5566087 – DNAJ chaperone in Aedes aegypti

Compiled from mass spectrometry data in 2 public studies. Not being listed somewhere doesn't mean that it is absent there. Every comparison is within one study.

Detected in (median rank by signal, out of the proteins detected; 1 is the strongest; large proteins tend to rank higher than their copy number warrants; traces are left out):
* testis (Aedes aegypti with Wolbachia pipientis) [#150 of 2400 (1 study)]
* Aag-2 cells [#540 of 1400 (1 study)]
* embryo (Aedes aegypti with Wolbachia pipientis) [#540 of 1000 (1 study)]
* Aag-2 cells (Aedes aegypti with Chikungunya virus) [#760 of 1300 (1 study)]

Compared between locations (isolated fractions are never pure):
* early embryo vs testis, in Aedes aegypti: 4.1-fold lower (n=3)